**UGDH, UDP-glucose 6-dehydrogenase in Macaca mulatta [A0A1D5Q620]**

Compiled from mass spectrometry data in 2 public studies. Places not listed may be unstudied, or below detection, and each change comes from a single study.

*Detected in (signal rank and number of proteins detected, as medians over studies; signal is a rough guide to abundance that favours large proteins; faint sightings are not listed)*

• liver [no. 170 of 4900 (1 study)]
• duodenum [no. 270 of 5900 (1 study)]
• cecum [no. 310 of 6500 (1 study)]
• stomach [no. 440 of 6600 (1 study)]
• ileocecum [no. 400 of 5300 (1 study)]
• kidney [no. 480 of 5900 (1 study)]
• thyroid gland [no. 750 of 5000 (1 study)]
• pancreas [no. 870 of 5300 (1 study)]
• uterus [no. 990 of 4800 (1 study)]
• fallopian tube [no. 1200 of 6400 (1 study)]
• adrenal gland [no. 1700 of 7100 (1 study)]
• pituitary gland [no. 1700 of 7200 (1 study)]
• skin of back [no. 1500 of 5300 (1 study)]
• ovary [no. 1400 of 4400 (1 study)]
• carotid artery [no. 1400 of 4500 (1 study)]
• seminal plasma [no. 890 of 1600 (1 study)]
• lung [no. 1800 of 6200 (1 study)]
• aortic arch [no. 1700 of 4800 (1 study)]
• facial skin [no. 1400 of 3400 (1 study)]
• femoral vein [no. 1700 of 3300 (1 study)]
• spleen [no. 2500 of 6400 (1 study)]
• femoral artery [no. 2300 of 3500 (1 study)]
• thymus [no. 4000 of 6800 (1 study)]